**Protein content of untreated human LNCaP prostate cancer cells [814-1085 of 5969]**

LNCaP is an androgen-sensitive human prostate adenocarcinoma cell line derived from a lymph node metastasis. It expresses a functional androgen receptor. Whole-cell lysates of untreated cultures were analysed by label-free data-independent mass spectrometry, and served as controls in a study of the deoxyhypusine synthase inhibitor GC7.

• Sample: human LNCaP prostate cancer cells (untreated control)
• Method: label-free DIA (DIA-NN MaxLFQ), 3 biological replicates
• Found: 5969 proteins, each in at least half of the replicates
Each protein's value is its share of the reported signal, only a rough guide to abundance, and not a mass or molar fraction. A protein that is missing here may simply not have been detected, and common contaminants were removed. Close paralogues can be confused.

rank	symbol	amount (%)
814	SRP9	0.024
815	CCAR2	0.024
816	NSDHL	0.024
817	CDC37	0.024
818	RBM4B/RBM4	0.024
819	CPT2	0.024
820	MRPS34	0.023
821	NUP93	0.023
822	ACTBL2	0.023
823	TBCB	0.023
824	SRPRB	0.023
825	MIA3	0.023
826	RO60	0.023
827	SAMM50	0.023
828	PPP3CB/PPP3CA	0.023
829	STUB1	0.023
830	DEK	0.023
831	TPT1	0.023
832	GPS1	0.023
833	PYGB	0.023
834	TFAM	0.023
835	UQCR10	0.023
836	DNAJA3	0.023
837	RDX	0.023
838	BZW1	0.023
839	ASS1	0.023
840	AIMP2	0.023
841	STRAP	0.023
842	HAGH	0.023
843	VAV2	0.023
844	AGK	0.023
845	ARPC5L	0.023
846	NAA15	0.023
847	DBT	0.023
848	CPNE1	0.023
849	ECPAS	0.023
850	ACY1	0.023
851	SARNP	0.023
852	MRPL41	0.023
853	FKBP2	0.023
854	LAD1	0.023
855	PNPO	0.023
856	ADSL	0.023
857	JUP	0.023
858	FUS	0.023
859	PGAM5	0.023
860	PDCD4	0.023
861	SAR1A	0.022
862	ABCF1	0.022
863	CTPS1	0.022
864	PDE12	0.022
865	ANP32B	0.022
866	GFPT1	0.022
867	RBM3	0.022
868	MRPL37	0.022
869	SGTA	0.022
870	KPNA5/KPNA6/KPNA1	0.022
871	RAB35	0.022
872	MAP2K1	0.022
873	ME2	0.022
874	GBF1	0.022
875	COASY	0.022
876	MAP1B	0.022
877	DNAJA1	0.022
878	STEAP1B/STEAP1	0.022
879	AP1B1	0.022
880	PGRMC2	0.022
881	HEBP2	0.022
882	SMC3	0.022
883	RECQL	0.022
884	SEPTIN2	0.022
885	PRKACB	0.022
886	GAA	0.022
887	YWHAB	0.022
888	KPNA6	0.022
889	NHERF1	0.022
890	EIF5B	0.022
891	DDX42	0.022
892	ATL3	0.022
893	POLDIP2	0.022
894	TUT4	0.022
895	PMPCA	0.022
896	CHORDC1	0.021
897	FAF2	0.021
898	SNRPA1	0.021
899	ABCF3	0.021
900	GFUS	0.021
901	SRP14	0.021
902	LAMP1	0.021
903	CNPY2	0.021
904	SACM1L	0.021
905	GDF15	0.021
906	PYM1	0.021
907	ALDH3A2	0.021
908	ATP5F1D	0.021
909	NDUFB4	0.021
910	NDUFV1	0.021
911	H1-10	0.021
912	STX12	0.021
913	SUPT16H	0.021
914	NDRG3	0.021
915	MAD2L1	0.021
916	DAD1	0.021
917	GPX4	0.021
918	ARF4	0.021
919	GATD3	0.021
920	TCEA1	0.021
921	THEM6	0.021
922	COPS6	0.021
923	RPL37A	0.021
924	SCP2	0.021
925	RCC1	0.02
926	NOP2	0.02
927	SCAMP3	0.02
928	UNC45A	0.02
929	ACTR1B/ACTR1A	0.02
930	PSPC1	0.02
931	CAB39L	0.02
932	NOP56	0.02
933	TOMM40	0.02
934	SHMT1	0.02
935	GRPEL1	0.02
936	AACS	0.02
937	ESD	0.02
938	DHFR	0.02
939	PMPCB	0.02
940	TM9SF4	0.02
941	DHX36	0.02
942	FKBP1A	0.02
943	SRP54	0.02
944	CCDC124	0.02
945	SAFB	0.02
946	DIAPH1	0.02
947	BTF3	0.02
948	UROD	0.02
949	MBOAT7	0.02
950	PRPF40A	0.02
951	ABCB6	0.02
952	USP7	0.02
953	SNRNP200	0.02
954	LPCAT3	0.02
955	PABPN1	0.02
956	RRM2	0.02
957	PPA2	0.02
958	VBP1	0.02
959	TRA2A	0.019
960	CPSF6	0.019
961	DHCR7	0.019
962	MYL6	0.019
963	SMC1A	0.019
964	EEF1E1	0.019
965	DPM1	0.019
966	UBE2E1/UBE2E3/UBE2E2	0.019
967	MRPL4	0.019
968	IMPA1	0.019
969	AP2M1	0.019
970	SUMO1	0.019
971	TMEM165	0.019
972	PURA	0.019
973	BCLAF1	0.019
974	SDHA	0.019
975	RTCA	0.019
976	OSBPL8	0.019
977	ENOPH1	0.019
978	AIMP1	0.019
979	ABCC4	0.019
980	AHCYL1/AHCYL2	0.019
981	PFKM	0.019
982	PGLS	0.019
983	STAU1	0.019
984	DIABLO	0.019
985	NUDC	0.019
986	LARS2	0.019
987	VTA1	0.019
988	ALDOC	0.019
989	PAFAH1B1	0.019
990	PBK	0.019
991	ALDH2	0.019
992	CMBL	0.019
993	TXNRD2	0.019
994	GPX1	0.019
995	RAD21	0.019
996	GTPBP4	0.019
997	CD2AP	0.019
998	MLEC	0.019
999	MYG1	0.018
1000	NAPRT	0.018
1001	DNM2	0.018
1002	EIF3M	0.018
1003	LSM2	0.018
1004	CYP51A1	0.018
1005	LMNB2	0.018
1006	DCTN2	0.018
1007	ISOC1	0.018
1008	NIPSNAP2	0.018
1009	EMC3	0.018
1010	ILKAP	0.018
1011	HNRNPR	0.018
1012	MANF	0.018
1013	TWF1	0.018
1014	HCFC1	0.018
1015	KIFBP	0.018
1016	DPP7	0.018
1017	ELOB	0.018
1018	RAD23A	0.018
1019	TPR	0.018
1020	SEC16A	0.018
1021	FKBP8	0.018
1022	SF1	0.018
1023	CAPNS1	0.018
1024	CHLSN	0.018
1025	PSMD4	0.018
1026	RPL39/RPL39P5	0.018
1027	CCDC47	0.018
1028	NCSTN	0.018
1029	EPS8L2	0.018
1030	EIF2B3	0.018
1031	EIF1AY/EIF1AX	0.018
1032	BROX	0.018
1033	NDUFA11	0.018
1034	BAG6	0.018
1035	BCCIP	0.018
1036	ESYT1	0.018
1037	HNRNPUL1	0.018
1038	ANK3	0.018
1039	CAD	0.018
1040	FAM120A	0.018
1041	TPD52L2	0.018
1042	UBA6	0.018
1043	GRK2	0.017
1044	SRSF9	0.017
1045	MAT2B	0.017
1046	UCHL3	0.017
1047	DRG2	0.017
1048	TMPO	0.017
1049	MAPK1	0.017
1050	SEC23IP	0.017
1051	DNPH1	0.017
1052	GTF2I	0.017
1053	SUCLG2	0.017
1054	RPS6KA3	0.017
1055	WASHC5	0.017
1056	DSG2	0.017
1057	PDXDC1	0.017
1058	MAPRE1	0.017
1059	HNRNPAB	0.017
1060	SUCLA2	0.017
1061	MRPL19	0.017
1062	PREP	0.017
1063	SIL1	0.017
1064	NSFL1C	0.017
1065	TRNT1	0.017
1066	PLIN3	0.017
1067	LCP1	0.017
1068	BDH1	0.017
1069	PCMT1	0.017
1070	MRPL58	0.017
1071	NDUFS8	0.017
1072	RFC5	0.017
1073	IQGAP1	0.017
1074	NME3	0.017
1075	COX6B1	0.017
1076	SSBP1	0.017
1077	ALDH1B1	0.017
1078	CYB5R3	0.017
1079	PRKACA/PRKACB	0.017
1080	AP1M2	0.017
1081	PDLIM5	0.017
1082	NUP205	0.017
1083	ACOX1	0.017
1084	RCN2	0.017
1085	ACTR1A	0.017